Proteome of platelet-like particles from valproic acid-treated human MEG-01 cells (1 to 545 of 7089)

MEG-01 megakaryoblastic leukaemia cells were differentiated for three weeks with 2 mM valproic acid, a histone deacetylase inhibitor. The platelet-like particles they released were then collected from the culture supernatant. Whole cells were removed by slow centrifugation and 5 µm filtration, and the particles were pelleted at 1,500 g.

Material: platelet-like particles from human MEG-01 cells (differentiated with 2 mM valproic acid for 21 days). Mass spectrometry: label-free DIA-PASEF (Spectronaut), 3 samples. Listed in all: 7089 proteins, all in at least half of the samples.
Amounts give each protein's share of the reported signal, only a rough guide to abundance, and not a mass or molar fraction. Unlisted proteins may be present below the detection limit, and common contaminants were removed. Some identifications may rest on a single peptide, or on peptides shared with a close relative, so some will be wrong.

1. ACTB: 0.92%
2. H4C1: 0.92%
3. ATP5F1B: 0.84%
4. EEF1A1: 0.68%
5. TUBB4B: 0.62%
6. ACTBL2: 0.54%
7. ENO1: 0.53%
8. ATP5F1A: 0.5%
9. MDH2: 0.49%
10. SLC25A5: 0.48%
11. HSPD1: 0.47%
12. HSPA9: 0.46%
13. H2AC11/H2AC7/H2AC12/…: 0.45%
14. ACTN4: 0.44%
15. RDX: 0.44%
16. ACTA2: 0.43%
17. TUBA1B: 0.41%
18. LDHB: 0.37%
19. PPIA: 0.37%
20. HSPA1A/HSPA1B: 0.37%
21. RPS27A: 0.37%
22. H2BC12/H2BC12L/H2BC4: 0.36%
23. PRDX1: 0.35%
24. HSP90AB1: 0.34%
25. HSPA5: 0.33%
26. GAPDH: 0.33%
27. HSP90AA1: 0.3%
28. VIM: 0.29%
29. CFL1: 0.29%
30. PFN1: 0.28%
31. PKM: 0.28%
32. CALR: 0.28%
33. HNRNPA2B1: 0.28%
34. PGK1: 0.26%
35. HSPE1: 0.26%
36. RPS14: 0.26%
37. KIF11: 0.25%
38. ANXA1: 0.25%
39. ALDOA: 0.25%
40. CRYZ: 0.24%
41. HADHB: 0.24%
42. CAP1: 0.24%
43. ATP5MF: 0.24%
44. ANXA2: 0.24%
45. LCP1: 0.23%
46. TUBB: 0.23%
47. HNRNPK: 0.22%
48. VDAC3: 0.22%
49. RPS9: 0.21%
50. RPL7: 0.21%
51. HNRNPU: 0.21%
52. ATP5PB: 0.21%
53. P4HB: 0.21%
54. ATP5F1C: 0.21%
55. HSPA6: 0.21%
56. YWHAZ: 0.2%
57. PGAM1: 0.2%
58. HNRNPD: 0.2%
59. H3C1: 0.2%
60. RPS15A: 0.2%
61. NME2: 0.2%
62. PDIA3: 0.2%
63. HSP90AB2P: 0.19%
64. H1-4: 0.19%
65. PRDX6: 0.19%
66. C10orf67: 0.18%
67. RPS16: 0.18%
68. EEF2: 0.18%
69. RPS18: 0.18%
70. SLC25A3: 0.18%
71. EEF1G: 0.18%
72. RPL4: 0.18%
73. ETFB: 0.17%
74. HNRNPC: 0.17%
75. YWHAB: 0.17%
76. AK2: 0.17%
77. HSPA1L: 0.17%
78. TPI1: 0.17%
79. PPARD: 0.17%
80. CS: 0.17%
81. KRT20: 0.16%
82. SOD1: 0.16%
83. RPS8: 0.16%
84. RPS3: 0.16%
85. HSP90B1: 0.16%
86. ETFA: 0.16%
87. PGD: 0.16%
88. WDR17: 0.16%
89. DECR1: 0.16%
90. RPL27A: 0.16%
91. PNP: 0.15%
92. VDAC2: 0.15%
93. PRDX3: 0.15%
94. HBB: 0.15%
95. RPL29: 0.15%
96. LRRC59: 0.15%
97. GANAB: 0.15%
98. STIP1: 0.15%
99. PHB2: 0.15%
100. LTF: 0.15%
101. VDAC1: 0.14%
102. PRDX5: 0.14%
103. RPL13: 0.14%
104. GDI2: 0.14%
105. TAGLN2: 0.14%
106. TUBB2A: 0.14%
107. RPLP0: 0.14%
108. HBA1: 0.14%
109. RPS12: 0.14%
110. OAT: 0.14%
111. TPM3: 0.14%
112. PHB1: 0.14%
113. RPS13: 0.13%
114. RPN1: 0.13%
115. FBH1: 0.13%
116. DNAH8: 0.13%
117. RPL11: 0.13%
118. ATP5F1D: 0.13%
119. PDIA6: 0.13%
120. ENO2: 0.13%
121. VCP: 0.13%
122. LDHA: 0.13%
123. HADHA: 0.13%
124. RPS4X: 0.13%
125. RPL18A: 0.12%
126. RPL3: 0.12%
127. FSCN1: 0.12%
128. GPI: 0.12%
129. C1QBP: 0.12%
130. EIF4A2: 0.12%
131. ANXA5: 0.12%
132. RPL7A: 0.12%
133. CAPZA1: 0.12%
134. CLTC: 0.12%
135. HNRNPA1: 0.12%
136. MSN: 0.12%
137. CANX: 0.12%
138. NME1: 0.12%
139. FLNA: 0.12%
140. ARHGDIA: 0.12%
141. RPL27: 0.12%
142. HSPA8: 0.12%
143. LONP1: 0.12%
144. ATP5PO: 0.12%
145. ATP1A1: 0.12%
146. TUBA4B: 0.12%
147. GNAI2: 0.12%
148. TXNDC5: 0.12%
149. DDX39A: 0.11%
150. MYH10: 0.11%
151. RPL31: 0.11%
152. PRKCSH: 0.11%
153. GSTO1: 0.11%
154. CLIC1: 0.11%
155. RAB1B: 0.11%
156. MIF: 0.11%
157. ALDH1A1: 0.11%
158. RPS25: 0.11%
159. AMBP: 0.11%
160. TUFM: 0.11%
161. PPIB: 0.11%
162. HBG1: 0.11%
163. RPS20: 0.11%
164. RPS2: 0.11%
165. RUVBL1: 0.11%
166. GSN: 0.11%
167. GPX1: 0.11%
168. TUBA3E: 0.11%
169. ATP5ME: 0.11%
170. RAB7A: 0.11%
171. YWHAG: 0.11%
172. HNRNPUL2: 0.1%
173. YBX1: 0.1%
174. HNRNPH1: 0.1%
175. NARS1: 0.1%
176. RPS11: 0.1%
177. PSME1: 0.1%
178. RPL23A: 0.1%
179. SOD2: 0.1%
180. RPL14: 0.1%
181. RPL30: 0.099%
182. RPS10: 0.099%
183. ATP1B3: 0.099%
184. RAN: 0.099%
185. PAFAH1B2: 0.098%
186. RPS3A: 0.098%
187. H1-5: 0.097%
188. AHCY: 0.097%
189. RAB5C: 0.097%
190. PCBP2: 0.096%
191. TUBA4A: 0.096%
192. AFP: 0.094%
193. RPL32: 0.094%
194. HNRNPM: 0.094%
195. DDX5: 0.094%
196. ACTR3: 0.094%
197. CKB: 0.094%
198. HLA-A: 0.094%
199. STOM: 0.093%
200. MDH1: 0.092%
201. MT-CO2: 0.092%
202. MARCKS: 0.092%
203. RPL5: 0.092%
204. KNG1: 0.092%
205. RPL17: 0.091%
206. UQCRFS1: 0.091%
207. RAB11B: 0.091%
208. SERPINC1: 0.091%
209. BLVRA: 0.09%
210. NPM1: 0.09%
211. PPP1CA: 0.09%
212. UQCRC2: 0.09%
213. RPL6: 0.089%
214. LAMP2: 0.089%
215. TMEM109: 0.089%
216. PA2G4: 0.089%
217. APRT: 0.088%
218. SFXN1: 0.088%
219. TALDO1: 0.088%
220. ATP5MK: 0.088%
221. IQGAP1: 0.088%
222. DIAPH1: 0.087%
223. WDR1: 0.087%
224. GOT2: 0.086%
225. RPL28: 0.086%
226. GMPR: 0.086%
227. GLO1: 0.085%
228. OLA1: 0.085%
229. GC: 0.084%
230. YWHAE: 0.084%
231. GNB2: 0.084%
232. RACK1: 0.084%
233. CAPZB: 0.084%
234. PTBP1: 0.084%
235. GET3: 0.083%
236. GRPEL1: 0.083%
237. DLD: 0.083%
238. LGALS1: 0.083%
239. RPL18: 0.083%
240. RTN4: 0.082%
241. YWHAQ: 0.082%
242. ARF4: 0.082%
243. DLST: 0.082%
244. MYL6B: 0.081%
245. PRKDC: 0.081%
246. HK1: 0.081%
247. SFXN3: 0.081%
248. TKT: 0.081%
249. RPL10A: 0.08%
250. TPM4: 0.08%
251. RPL21: 0.079%
252. RPL8: 0.079%
253. EIF4A1: 0.079%
254. SERPINF1: 0.079%
255. NIPSNAP3A: 0.078%
256. MYADM: 0.078%
257. RAP1B: 0.078%
258. MYL12A: 0.078%
259. FDXR: 0.078%
260. TXN: 0.078%
261. CYB5R3: 0.077%
262. ACAT1: 0.077%
263. NPEPPS: 0.077%
264. PDHA1: 0.077%
265. DDOST: 0.077%
266. RPL22: 0.076%
267. BASP1: 0.076%
268. TLN1: 0.076%
269. HMGB1: 0.076%
270. CYP4X1: 0.076%
271. RPS6: 0.075%
272. PSMC2: 0.075%
273. RPL12: 0.075%
274. HSD17B12: 0.075%
275. TFRC: 0.075%
276. KMT2D: 0.075%
277. EEF1D: 0.074%
278. VAT1: 0.074%
279. PSMD6: 0.074%
280. CCT2: 0.074%
281. SERPINB2: 0.073%
282. ANPEP: 0.073%
283. TCP1: 0.073%
284. POTEI: 0.072%
285. RPSA: 0.072%
286. PABPC1: 0.072%
287. ITIH2: 0.072%
288. HYOU1: 0.072%
289. LRPPRC: 0.071%
290. SSBP1: 0.071%
291. CCT3: 0.071%
292. CORO1A: 0.07%
293. HNRNPR: 0.07%
294. ITGB3: 0.07%
295. SERPINH1: 0.07%
296. PDIA4: 0.07%
297. TARS1: 0.07%
298. RPS7: 0.069%
299. CYCS: 0.069%
300. RAC1: 0.069%
301. RPL24: 0.069%
302. ACTA1: 0.068%
303. PTGS1: 0.066%
304. ZYX: 0.066%
305. ACTN1: 0.065%
306. CCT8: 0.065%
307. RPL36A: 0.065%
308. RPLP2: 0.065%
309. KPNB1: 0.064%
310. ITGB1: 0.064%
311. F11R: 0.064%
312. G6PD: 0.064%
313. EIF5A: 0.064%
314. TIMP3: 0.063%
315. GLUD1: 0.063%
316. ATP5PD: 0.063%
317. FARSA: 0.062%
318. ME1: 0.062%
319. ABCB6: 0.062%
320. GSTM3: 0.062%
321. TOMM40: 0.062%
322. APOA1: 0.062%
323. SHMT2: 0.062%
324. ANXA6: 0.062%
325. CCT4: 0.061%
326. IDH3A: 0.061%
327. SLC1A5: 0.061%
328. COX4I1: 0.061%
329. RPS27L: 0.061%
330. RPL36: 0.061%
331. CYRIB: 0.061%
332. MAP4K4: 0.061%
333. EEF1B2: 0.06%
334. DDX3X: 0.06%
335. XRCC6: 0.06%
336. RHOC: 0.06%
337. SDHB: 0.06%
338. CYP11B2: 0.06%
339. ASAH1: 0.059%
340. RPL23: 0.059%
341. LMAN2: 0.059%
342. GNA13: 0.059%
343. DHX9: 0.059%
344. ACADVL: 0.059%
345. ATP5MG: 0.059%
346. IMMT: 0.059%
347. PLEC: 0.059%
348. TTLL12: 0.058%
349. TIMM44: 0.058%
350. RPL13A: 0.057%
351. ITGA2B: 0.057%
352. CCT7: 0.057%
353. F2: 0.057%
354. FH: 0.057%
355. HSPH1: 0.057%
356. HSPA4: 0.057%
357. IARS1: 0.057%
358. HNRNPL: 0.056%
359. BLVRB: 0.056%
360. MYH9: 0.056%
361. ARPC4: 0.056%
362. ACLY: 0.056%
363. ALDH18A1: 0.055%
364. FAU: 0.055%
365. MARS1: 0.055%
366. PSMD3: 0.055%
367. SPCS2: 0.055%
368. AIFM1: 0.055%
369. SERBP1: 0.055%
370. CMPK1: 0.055%
371. ACTR2: 0.055%
372. SET: 0.055%
373. HPGD: 0.054%
374. ARPC1B: 0.054%
375. RBMX: 0.054%
376. FLOT1: 0.054%
377. AK4: 0.054%
378. SDHA: 0.054%
379. SQLE: 0.054%
380. RAC2: 0.054%
381. YARS1: 0.053%
382. ARPC2: 0.053%
383. GARS1: 0.053%
384. PSMA1: 0.053%
385. TXNL1: 0.053%
386. PRMT1: 0.053%
387. MESD: 0.053%
388. SSB: 0.053%
389. ARF3/ARF1: 0.053%
390. PRDX4: 0.053%
391. ACADM: 0.053%
392. ATAD3A: 0.053%
393. UBE2V1: 0.053%
394. RPS5: 0.053%
395. UQCRC1: 0.052%
396. RPN2: 0.052%
397. B2M: 0.052%
398. NDUFA9: 0.052%
399. ILF2: 0.052%
400. DLAT: 0.052%
401. NDUFV2: 0.052%
402. MAOA: 0.052%
403. PFKP: 0.052%
404. TAMM41: 0.052%
405. TPM2: 0.052%
406. MTHFD1: 0.052%
407. SLC25A11: 0.051%
408. SRSF1: 0.051%
409. CYB5B: 0.051%
410. TOR1AIP1: 0.051%
411. TMEM70: 0.051%
412. PCBP1: 0.051%
413. VARS1: 0.051%
414. PPP2R1A: 0.051%
415. PTGES3: 0.05%
416. EIF3B: 0.05%
417. RPL26: 0.05%
418. SFPQ: 0.05%
419. AKR1A1: 0.05%
420. PSMD11: 0.05%
421. SERPINF2: 0.05%
422. SSR4: 0.05%
423. FAH: 0.049%
424. SLC25A4: 0.049%
425. ARPC3: 0.049%
426. RPL35: 0.048%
427. SNU13: 0.048%
428. DCXR: 0.048%
429. RPL10: 0.048%
430. SNRPE: 0.048%
431. WARS1: 0.048%
432. NANS: 0.048%
433. CA1: 0.048%
434. PPIF: 0.048%
435. RPS23: 0.048%
436. ME2: 0.048%
437. FKBP4: 0.048%
438. FERMT3: 0.048%
439. MYL6: 0.047%
440. CPT1A: 0.047%
441. NDRG1: 0.047%
442. RPS28: 0.047%
443. LETM1: 0.046%
444. RPL38: 0.046%
445. ARHGDIB: 0.046%
446. DNAJB1: 0.045%
447. PPP2CB: 0.045%
448. COPG2: 0.045%
449. RUVBL2: 0.045%
450. RPL34: 0.045%
451. PGAM5: 0.045%
452. RSU1: 0.045%
453. AP2A1: 0.044%
454. ST13: 0.044%
455. PSMC3: 0.044%
456. MDN1: 0.044%
457. PDLIM1: 0.044%
458. DPP3: 0.044%
459. SND1: 0.044%
460. MTCH2: 0.044%
461. RPS19: 0.044%
462. PGRMC1: 0.044%
463. FASN: 0.044%
464. TMED10: 0.044%
465. STAT3: 0.044%
466. LMNA: 0.043%
467. UBXN1: 0.043%
468. TGM2: 0.043%
469. PSMC6: 0.043%
470. ACSL3: 0.043%
471. ATP6V1B2: 0.043%
472. CPOX: 0.043%
473. VCL: 0.043%
474. PSMA6: 0.042%
475. FARSB: 0.042%
476. RPS27: 0.042%
477. HP1BP3: 0.042%
478. NNT: 0.042%
479. ILF3: 0.042%
480. RPS26: 0.042%
481. RARS1: 0.042%
482. VASP: 0.041%
483. FAM47C: 0.041%
484. RBP4: 0.041%
485. LMAN1: 0.041%
486. PHYHIP: 0.041%
487. TECR: 0.041%
488. EHD3: 0.04%
489. TRIM28: 0.04%
490. TMEM43: 0.04%
491. NDUFS2: 0.04%
492. SUB1: 0.04%
493. GNS: 0.04%
494. FAM162A: 0.04%
495. LYPLA1: 0.04%
496. PRPF8: 0.04%
497. SYNCRIP: 0.04%
498. PDHB: 0.04%
499. FBL: 0.04%
500. EMD: 0.04%
501. ETHE1: 0.04%
502. SRSF3: 0.04%
503. RPL15: 0.04%
504. LTA4H: 0.039%
505. DRG1: 0.039%
506. CCT5: 0.039%
507. DDX6: 0.039%
508. CD59: 0.039%
509. MOGS: 0.039%
510. DDX21: 0.039%
511. ASMTL: 0.039%
512. STOML2: 0.039%
513. TMED9: 0.039%
514. NACA: 0.039%
515. EIF3C: 0.039%
516. NCL: 0.039%
517. BLMH: 0.039%
518. HSD17B4: 0.038%
519. SLIRP: 0.038%
520. TRAP1: 0.038%
521. CA2: 0.038%
522. YWHAH: 0.038%
523. IARS2: 0.038%
524. ACTN2: 0.038%
525. PSMB6: 0.038%
526. SEC22B: 0.038%
527. RPS17: 0.038%
528. MACROH2A1: 0.038%
529. MYL4: 0.038%
530. YES1: 0.037%
531. UROD: 0.037%
532. VAPB: 0.037%
533. DARS1: 0.037%
534. LAP3: 0.037%
535. GMFG: 0.037%
536. PSMD1: 0.037%
537. GART: 0.037%
538. ATP6V1A: 0.037%
539. SEPTIN2: 0.037%
540. RHOA: 0.037%
541. UQCRB: 0.037%
542. NIPSNAP3B: 0.037%
543. ITPR1: 0.037%
544. CTSB: 0.037%
545. BSG: 0.037%

The profile resembles that of whole nucleated cells more than that of platelets. It is led by mitochondrial ATP synthase subunits and chaperones, histones, ribosomal proteins and glycolytic enzymes, which suggests that cell fragments or debris co-sediment with the particles. Such co-sedimentation is a known limitation of this centrifugation-based preparation.